# Escherichia coli Xylose isomerase (xylA) [P00944]

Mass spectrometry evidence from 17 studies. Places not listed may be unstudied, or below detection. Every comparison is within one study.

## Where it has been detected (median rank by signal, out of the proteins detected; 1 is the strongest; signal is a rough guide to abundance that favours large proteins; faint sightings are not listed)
- bdelloplasts (Escherichia coli with Bdellovibrio bacteriovorus)	#390 of 670 (1 study)
- cultured cells	#1400 of 2300 (11 studies, middle half 1300 to 1500)

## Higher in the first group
- Escherichia coli clinical strain MS14387 cells; human serum vs RPMI medium, 2 h: 1.6× (n=6)
- Escherichia coli K-12 MG1655 cultures; 5x rnpA49 amplification vs rnpA49 parent, both at 30 C: 2.1× (n=2)
- Escherichia coli K-12 MG1655 cultures; 5x rnpA49 amplification vs rnpA49 parent, both at 40 C: 1.8× (n=2)

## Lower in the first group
- Escherichia coli W3110 Δrha cells carrying a rhamnose-inducible expression vector, grown in LB; periplasmic hGH production (PhoA signal peptide) vs empty vector: quantified only in empty vector (n=3)
- Escherichia coli K12 cells recovered from titanium discs after 24 h; nanopillar surface NW-850-5 vs smooth titanium control surface: 1.8× (n=3)
- Escherichia coli ATCC 25922 grown to early stationary phase in Mueller-Hinton broth; nitroxoline-resistant mutant M7 vs wild type: 2.4× (n=4)
- Escherichia coli ATCC 25922 grown to early stationary phase in Mueller-Hinton broth; nitroxoline-resistant mutant M10 vs wild type: 2.2× (n=4)
- Escherichia coli K-12 MG1655 cultures; lon E240K suppressor vs rnpA49 parent, both at 40 C: 1.4× (n=2)
- Escherichia coli ATCC 25922 cells grown in LB to early stationary phase; corramycin (0.125x MIC) vs DMSO: 1.8× (n=4)

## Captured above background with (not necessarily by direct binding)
- soluble lysate of Escherichia coli on Ni-NTA columns; Resc4 pull-down vs column without bait: quantified only in Resc4 bait (n=2)